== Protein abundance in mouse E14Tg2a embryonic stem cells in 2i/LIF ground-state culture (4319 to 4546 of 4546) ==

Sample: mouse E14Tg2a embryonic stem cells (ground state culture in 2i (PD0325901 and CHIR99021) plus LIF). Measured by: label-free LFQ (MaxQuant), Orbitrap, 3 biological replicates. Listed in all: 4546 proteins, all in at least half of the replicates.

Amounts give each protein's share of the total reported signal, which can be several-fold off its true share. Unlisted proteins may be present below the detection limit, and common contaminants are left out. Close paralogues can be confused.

N-lysine methyltransferase SETD6 (Setd6): 4 ppm; RAC-alpha serine/threonine-protein kinase (Akt1): 4 ppm; E3 ubiquitin-protein ligase Itchy (Itch): 4 ppm; Profilin-2 (Pfn2): 4 ppm, found in 2 of 3; Protein FAM133B (Fam133b): 4 ppm, found in 2 of 3; S-adenosyl-L-methionine-dependent tRNA 4-demethylwyosine synthase TYW1 (Tyw1): 4 ppm, found in 2 of 3; Condensin-2 complex subunit H2 (Ncaph2): 4 ppm, found in 2 of 3; Signal transducer and activator of transcription 2 (Stat2): 4 ppm.
F-box/WD repeat-containing protein 9 (Fbxw9): 3.9 ppm; E3 ubiquitin-protein ligase DTX3L (Dtx3l): 3.9 ppm; Signal peptidase complex subunit 3 (Spcs3): 3.9 ppm; G kinase-anchoring protein 1 (Gkap1): 3.9 ppm, found in 2 of 3; Major facilitator superfamily domain-containing protein 10 (Mfsd10): 3.9 ppm, found in 2 of 3; Telomere length regulation protein TEL2 homolog (Telo2): 3.8 ppm; DNA/RNA-binding protein KIN17 (Kin): 3.8 ppm, found in 2 of 3; tRNA N(3)-cytidine methyltransferase METTL6 (Mettl6): 3.8 ppm.
Tax1-binding protein 1 homolog (Tax1bp1): 3.8 ppm; Cell surface hyaluronidase (Cemip2): 3.8 ppm; tRNA:m(4)X modification enzyme TRM13 homolog (Trmt13): 3.8 ppm; PAN2-PAN3 deadenylation complex catalytic subunit Pan2 (Pan2): 3.8 ppm; Ubiquitin carboxyl-terminal hydrolase 16 (Usp16): 3.8 ppm; SWI/SNF-related matrix-associated actin-dependent regulator of chromatin subfamily A-like protein 1 (Smarcal1): 3.8 ppm; Peroxisomal biogenesis factor 3 (Pex3): 3.8 ppm; MRG/MORF4L-binding protein (Mrgbp): 3.8 ppm, found in 2 of 3.
NEDD4-binding protein 2-like 2 (N4bp2): 3.8 ppm, found in 2 of 3; Glutaminase liver isoform, mitochondrial (Gls2): 3.8 ppm; Zinc finger protein 143 (Znf143): 3.7 ppm; Pre-mRNA-splicing factor SYF2 (Syf2): 3.7 ppm; Cysteine-rich PDZ-binding protein (Cript): 3.7 ppm, found in 2 of 3; Amyloid protein-binding protein 2 (Appbp2): 3.7 ppm, found in 2 of 3; Eukaryotic elongation factor 2 kinase (Eef2k): 3.7 ppm, found in 2 of 3; Transcription factor AP-2 gamma (Tfap2c): 3.7 ppm.
Ubiquitin-associated protein 1 (Ubap1): 3.7 ppm; GTPase ERas (Eras): 3.7 ppm, found in 2 of 3; Leucine-rich repeat protein SHOC-2 (Shoc2): 3.7 ppm, found in 2 of 3; Protein FAM107B (Fam107b): 3.7 ppm; ELL-associated factor 1 (Eaf1): 3.7 ppm, found in 2 of 3; PDZ and LIM domain protein 7 (Pdlim7): 3.7 ppm; H(+)/Cl(-) exchange transporter 3 (Clcn3): 3.7 ppm; Serpinb6c protein (Serpinb6c): 3.7 ppm.
Little elongation complex subunit 2 (Ice2): 3.6 ppm, found in 2 of 3; NADPH-dependent diflavin oxidoreductase 1 (Ndor1): 3.6 ppm, found in 2 of 3; Regulation of nuclear pre-mRNA domain-containing protein 1A (Rprd1a): 3.6 ppm; Mediator of RNA polymerase II transcription subunit 10 (Med10): 3.6 ppm, found in 2 of 3; Centrosomal protein of 97 kDa (Cep97): 3.6 ppm; Coiled-coil domain-containing protein 77 (Ccdc77): 3.6 ppm; E3 ubiquitin-protein ligase HERC2 (Herc2): 3.6 ppm; GDP-D-glucose phosphorylase 1 (Gdpgp1): 3.6 ppm.
Synergin gamma (Synrg): 3.6 ppm; AT-rich interactive domain-containing protein 3B (Arid3b): 3.6 ppm; Centrosomal protein of 85 kDa (Cep85): 3.6 ppm, found in 2 of 3; F-box/WD repeat-containing protein 8 (Fbxw8): 3.6 ppm, found in 2 of 3; Spermatogenesis-defective protein 39 homolog (Vipas39): 3.5 ppm, found in 2 of 3; Ahnak2: 3.5 ppm; Protein Mdm4 (Mdm4): 3.5 ppm; Arpin (Arpin): 3.5 ppm.
Bis(monoacylglycero)phosphate synthase CLN5 (Cln5): 3.5 ppm; AT-rich interactive domain-containing protein 1B (Arid1b): 3.5 ppm; Phosphatidylinositol 4-kinase alpha (Pi4ka): 3.4 ppm, found in 2 of 3; Ephrin type-A receptor 4 (Epha4): 3.4 ppm, found in 2 of 3; Inhibitor of growth protein 3 (Ing3): 3.4 ppm, found in 2 of 3; Complex I intermediate-associated protein 30, mitochondrial (Ndufaf1): 3.4 ppm; WW domain-containing adapter protein with coiled-coil (Wac): 3.4 ppm, found in 2 of 3; A-kinase anchor protein 8-like (Akap8l): 3.3 ppm.
G1/S-specific cyclin-E1 (Ccne1): 3.3 ppm; Cohesin subunit SA-3 (Stag3): 3.3 ppm, found in 2 of 3; NAD kinase (Nadk): 3.3 ppm, found in 2 of 3; Transmembrane protein 254 (Tmem254): 3.3 ppm; Receptor expression-enhancing protein 6 (Reep6): 3.3 ppm; Codanin-1 (Cdan1): 3.3 ppm, found in 2 of 3; E3 ubiquitin-protein ligase RNF138 (Rnf138): 3.3 ppm, found in 2 of 3; Rearranged L-myc fusion sequence (Rlf): 3.3 ppm, found in 2 of 3.
Ribose-5-phosphate isomerase (Rpia): 3.3 ppm; N(4)-(beta-N-acetylglucosaminyl)-L-asparaginase (Aga): 3.3 ppm, found in 2 of 3; Solute carrier family 35 member E1 (Slc35e1): 3.2 ppm; Neural cell adhesion molecule 1 (Ncam1): 3.2 ppm; Breast cancer anti-estrogen resistance protein 1 (Bcar1): 3.2 ppm; Podocalyxin (Podxl): 3.2 ppm, found in 2 of 3; DmX-like protein 1 (Dmxl1): 3.1 ppm, found in 2 of 3; Elongator complex protein 6 (Elp6): 3.1 ppm.
Dipeptidyl peptidase 9 (Dpp9): 3.1 ppm; Dol-P-Man:Man(5)GlcNAc(2)-PP-Dol alpha-1,3-mannosyltransferase (Alg3): 3.1 ppm; Protein transport protein Sec61 subunit alpha isoform 2 (Sec61a2): 3.1 ppm, found in 2 of 3; Protein MMS22-like (Mms22l): 3.1 ppm, found in 2 of 3; Protein CUSTOS (Custos): 3.1 ppm, found in 2 of 3; Lysine-specific histone demethylase 1B (Kdm1b): 3.1 ppm, found in 2 of 3; Mediator of RNA polymerase II transcription subunit 19 (Med19): 3.1 ppm, found in 2 of 3; Coiled-coil domain-containing protein 137 (Ccdc137): 3.1 ppm, found in 2 of 3.
Inhibitor of Bruton tyrosine kinase (Ibtk): 3.1 ppm, found in 2 of 3; Protein FMC1 homolog (Fmc1): 3 ppm, found in 2 of 3; NACHT, LRR and PYD domains-containing protein 4F (Nlrp4f): 3 ppm; DNA-directed RNA polymerase I subunit RPA12 (Polr1h): 3 ppm; TGF-beta-activated kinase 1 and MAP3K7-binding protein 1 (Tab1): 3 ppm, found in 2 of 3; Receptor-interacting serine/threonine-protein kinase 1 (Ripk1): 3 ppm, found in 2 of 3; PCNA-associated factor (Pclaf): 3 ppm, found in 2 of 3; Ladinin-1 (Lad1): 3 ppm, found in 2 of 3.
Nuclear exosome regulator NRDE2 (Nrde2): 3 ppm, found in 2 of 3; STAGA complex 65 subunit gamma (Supt7l): 3 ppm; ETS-related transcription factor Elf-3 (Elf3): 3 ppm; UPF0489 protein C5orf22 homolog (Q8BGC1): 3 ppm; NADH dehydrogenase [ubiquinone] 1 alpha subcomplex assembly factor 3 (Ndufaf3): 2.9 ppm, found in 2 of 3; Y+L amino acid transporter 2 (Slc7a6): 2.9 ppm; LIM domain-binding protein 1 (Ldb1): 2.9 ppm; Vacuolar protein sorting-associated protein 37C (Vps37c): 2.9 ppm, found in 2 of 3.
Guanine nucleotide-binding protein G(I)/G(S)/G(O) subunit gamma-2 (Gng2): 2.9 ppm, found in 2 of 3; Ufm1-specific protease 2 (Ufsp2): 2.9 ppm; Tumor suppressor ARF (Cdkn2a): 2.9 ppm; Zinc finger protein 148 (Znf148): 2.9 ppm, found in 2 of 3; Torsin-1A-interacting protein 1 (Tor1aip1): 2.8 ppm, found in 2 of 3; UPF0711 protein C18orf21 homolog (Q5XFZ0): 2.8 ppm; Zinc finger protein 655 (Znf655): 2.8 ppm, found in 2 of 3; Zinc finger C2HC domain-containing protein 1A (Zc2hc1a): 2.8 ppm, found in 2 of 3.
Trans-1,2-dihydrobenzene-1,2-diol dehydrogenase (Dhdh): 2.8 ppm; Kynurenine--oxoglutarate transaminase 1 (Kyat1): 2.8 ppm; PITH domain-containing protein 1 (Pithd1): 2.8 ppm, found in 2 of 3; Perilipin-2 (Plin2): 2.8 ppm, found in 2 of 3; tRNA endonuclease ANKZF1 (Ankzf1): 2.8 ppm; E3 ubiquitin-protein ligase RNF25 (Rnf25): 2.7 ppm; Nocturnin (Noct): 2.7 ppm; Cysteine sulfinic acid decarboxylase (Csad): 2.7 ppm, found in 2 of 3.
LEM domain-containing protein 2 (Lemd2): 2.6 ppm, found in 2 of 3; Smoothelin (Smtn): 2.6 ppm; Tyrosine-protein phosphatase non-receptor type 12 (Ptpn12): 2.6 ppm, found in 2 of 3; Protein C-mannosyl-transferase DPY19L1 (Dpy19l1): 2.6 ppm; Cyclin-L2 (Ccnl2): 2.6 ppm, found in 2 of 3; F-box only protein 5 (Fbxo5): 2.6 ppm; DNA (cytosine-5)-methyltransferase 3B (Dnmt3b): 2.6 ppm, found in 2 of 3; Evolutionarily conserved signaling intermediate in Toll pathway, mitochondrial (Ecsit): 2.6 ppm, found in 2 of 3.
Hydroxylysine kinase (Hykk): 2.6 ppm; Thioredoxin-related transmembrane protein 4 (Tmx4): 2.6 ppm; Zinc finger protein 976 (Zfp976): 2.5 ppm; Synaptojanin-1 (Synj1): 2.5 ppm; Ankyrin repeat domain-containing protein 49 (Ankrd49): 2.5 ppm; 5'-AMP-activated protein kinase catalytic subunit alpha-2 (Prkaa2): 2.5 ppm; Vesicle-associated membrane protein 7 (Vamp7): 2.5 ppm, found in 2 of 3; Integrator complex subunit 14 (Ints14): 2.5 ppm, found in 2 of 3.
Helicase ARIP4 (Rad54l2): 2.5 ppm, found in 2 of 3; EEF1AKMT4-ECE2 readthrough transcript protein (Eef1akmt4-Ece2): 2.5 ppm, found in 2 of 3; Phosphatidylinositol 3-kinase regulatory subunit alpha (Pik3r1): 2.5 ppm, found in 2 of 3; Inositol polyphosphate 5-phosphatase OCRL (Ocrl): 2.4 ppm; Homer protein homolog 3 (Homer3): 2.4 ppm; E3 SUMO-protein ligase NSE2 (Nsmce2): 2.4 ppm, found in 2 of 3; Guided entry of tail-anchored proteins factor 1 (Get1): 2.4 ppm, found in 2 of 3; Peregrin (Brpf1): 2.4 ppm, found in 2 of 3.
R3H and coiled-coil domain-containing protein 1 (R3hcc1): 2.4 ppm; Alpha-mannosidase 2C1 (Man2c1): 2.4 ppm; Metalloreductase STEAP3 (Steap3): 2.4 ppm, found in 2 of 3; Raftlin (Rftn1): 2.4 ppm; Ankyrin repeat and SAM domain-containing protein 1A (Anks1a): 2.4 ppm, found in 2 of 3; Transcription initiation factor TFIID subunit 8 (Taf8): 2.4 ppm, found in 2 of 3; 1-phosphatidylinositol 3-phosphate 5-kinase (Pikfyve): 2.4 ppm, found in 2 of 3; von Hippel-Lindau disease tumor suppressor (Vhl): 2.4 ppm, found in 2 of 3.
Calretinin (Calb2/Calb1): 2.4 ppm, found in 2 of 3; AT-rich interactive domain-containing protein 2 (Arid2): 2.4 ppm; Protein argonaute-1 (Ago1/Ago4): 2.4 ppm, found in 2 of 3; Pre-B-cell leukemia transcription factor 2 (Pbx2): 2.4 ppm; Biogenesis of lysosome-related organelles complex 1 subunit 1 (Bloc1s1): 2.3 ppm, found in 2 of 3; GTP-binding protein 10 (Gtpbp10): 2.3 ppm; Gene model 561, (NCBI) (Smim26): 2.3 ppm, found in 2 of 3; Myc box-dependent-interacting protein 1 (Bin1): 2.3 ppm, found in 2 of 3.
Intersectin-2 (Itsn2): 2.3 ppm, found in 2 of 3; Breast cancer type 2 susceptibility protein homolog (Brca2): 2.3 ppm; CTTNBP2 N-terminal-like protein (Cttnbp2nl): 2.2 ppm; WD repeat domain-containing protein 83 (Wdr83): 2.2 ppm, found in 2 of 3; Ubiquitin carboxyl-terminal hydrolase MINDY-3 (Mindy3): 2.2 ppm, found in 2 of 3; Bcl-2-like protein 1 (Bcl2l1): 2.2 ppm; mRNA decay activator protein ZFP36L1 (Zfp36l1): 2.2 ppm, found in 2 of 3; NAD-dependent protein deacylase sirtuin-6 (Sirt6): 2.2 ppm, found in 2 of 3.
Glutaredoxin-2, mitochondrial (Glrx2): 2.2 ppm, found in 2 of 3; Neuroblastoma amplified sequence (Nbas): 2.2 ppm, found in 2 of 3; Phosphatidylinositol 3,4,5-trisphosphate 3-phosphatase and dual-specificity protein phosphatase PTEN (Pten): 2.1 ppm; DNA oxidative demethylase ALKBH2 (Alkbh2): 2.1 ppm, found in 2 of 3; Adenosine 3'-phospho 5'-phosphosulfate transporter 1 (Slc35b2): 2.1 ppm, found in 2 of 3; Peroxisome biogenesis factor 10 (Pex10): 2.1 ppm; Cilia- and flagella-associated protein 418 (Cfap418): 2.1 ppm, found in 2 of 3; E3 ubiquitin-protein ligase TRIM41 (Trim41): 2.1 ppm.
Rho-related GTP-binding protein RhoG (Rhog): 2 ppm, found in 2 of 3; G patch domain-containing protein 1 (Gpatch1): 2 ppm, found in 2 of 3; CXXC-type zinc finger protein 5 (Cxxc5): 2 ppm; Calcium-transporting ATPase type 2C member 1 (Atp2c1): 2 ppm, found in 2 of 3; Transmembrane protein 205 (Tmem205): 2 ppm, found in 2 of 3; 5'-nucleotidase domain-containing protein 3 (Nt5dc3): 2 ppm, found in 2 of 3; Centrosomal protein of 41 kDa (Cep41): 2 ppm, found in 2 of 3; Protoheme IX farnesyltransferase, mitochondrial (Cox10): 1.9 ppm.
EPM2A-interacting protein 1 (Epm2aip1): 1.9 ppm, found in 2 of 3; Kinesin-like protein KIF3A (Kif3a): 1.9 ppm, found in 2 of 3; BRCA1-A complex subunit RAP80 (Uimc1): 1.9 ppm; Rho GTPase-activating protein 32 (Arhgap32): 1.9 ppm; Protein CBFA2T2 (Cbfa2t2): 1.9 ppm, found in 2 of 3; HECT-type E3 ubiquitin transferase (Herc1): 1.9 ppm, found in 2 of 3; DNA (cytosine-5)-methyltransferase 3A (Dnmt3a): 1.9 ppm; von Willebrand factor A domain-containing protein 8 (Vwa8): 1.9 ppm.
Transforming acidic coiled-coil-containing protein 1 (Tacc1): 1.8 ppm, found in 2 of 3; Aspartoacylase (Aspa): 1.8 ppm; Obscurin (Obscn): 1.8 ppm, found in 2 of 3; Protein S100-A10 (S100a10): 1.8 ppm; Ceramide synthase 5 (Cers5): 1.7 ppm, found in 2 of 3; PABIR family member 2 (Pabir2): 1.7 ppm; Thioredoxin-interacting protein (Txnip): 1.7 ppm, found in 2 of 3; Cingulin (Cgn): 1.7 ppm, found in 2 of 3.
Proton-coupled zinc antiporter SLC30A2 (Slc30a2): 1.6 ppm, found in 2 of 3; V-type proton ATPase subunit a (Tcirg1): 1.6 ppm, found in 2 of 3; 5-taurinomethyluridine-[tRNA] synthase subunit GTPB3, mitochondrial (Gtpbp3): 1.6 ppm, found in 2 of 3; StAR-related lipid transfer protein 5 (Stard5): 1.6 ppm, found in 2 of 3; Osteopontin (Spp1): 1.6 ppm, found in 2 of 3; Phosphatidylinositol 4-phosphate 3-kinase C2 domain-containing subunit alpha (Pik3c2a): 1.6 ppm, found in 2 of 3; Phosphatidylinositol 4,5-bisphosphate 3-kinase catalytic subunit beta isoform (Pik3cb/Pik3cd): 1.6 ppm, found in 2 of 3; Claudin-3 (Cldn3): 1.5 ppm, found in 2 of 3.
Kelch domain-containing protein 2 (Klhdc2): 1.5 ppm; TATA-box binding protein associated factor 4 (Taf4): 1.5 ppm, found in 2 of 3; Kelch-like protein 42 (Klhl42): 1.5 ppm, found in 2 of 3; Patatin-like phospholipase domain-containing protein 2 (Pnpla2): 1.4 ppm, found in 2 of 3; Trinucleotide repeat-containing gene 6A protein (Tnrc6a): 1.4 ppm; Transmembrane protein 131 (Tmem131): 1.4 ppm, found in 2 of 3; C2 domain-containing protein 5 (C2cd5): 1.4 ppm; Glutathione S-transferase theta-2 (Gstt2): 1.3 ppm.
Sterol O-acyltransferase 1 (Soat1): 1.3 ppm; Cell division cycle-associated 7-like protein (Cdca7l): 1.3 ppm, found in 2 of 3; SH2B adapter protein 1 (Sh2b1): 1.2 ppm, found in 2 of 3; Lipase maturation factor 2 (Lmf2): 1.1 ppm, found in 2 of 3; CCR4-NOT transcription complex subunit 6 (Cnot6): 1.1 ppm, found in 2 of 3; Histone-lysine N-methyltransferase SUV39H2 (Suv39h2): 1.1 ppm, found in 2 of 3; Piezo-type mechanosensitive ion channel component 1 (Piezo1): 1.1 ppm; Proline-rich protein 12 (Prr12): 1.1 ppm, found in 2 of 3.
KN motif and ankyrin repeat domains 1 (Kank1): 1 ppm, found in 2 of 3; Oocyte-expressed protein homolog (Ooep): 0.98 ppm, found in 2 of 3; Selenocysteine insertion sequence-binding protein 2 (Secisbp2): 0.92 ppm, found in 2 of 3; Laminin subunit alpha-1 (Lama1): 0.54 ppm, found in 2 of 3.